PLEOSDRAFT_1067310 6PF2K domain-containing protein, Pleurotus ostreatus

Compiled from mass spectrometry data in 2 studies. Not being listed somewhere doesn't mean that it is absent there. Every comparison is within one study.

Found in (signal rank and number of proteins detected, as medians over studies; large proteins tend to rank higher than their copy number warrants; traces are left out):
- cultured cells [rank 2000 of 3500 (2 studies, 1800 to 2200)]

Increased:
- xylose only vs glucose only as carbon source [Pleurotus ostreatus mycelium grown in submerged culture]: 1.7× (n=2)
- 30% glucose/70% xylose vs glucose only as carbon source [Pleurotus ostreatus mycelium grown in submerged culture]: 1.6× (n=2)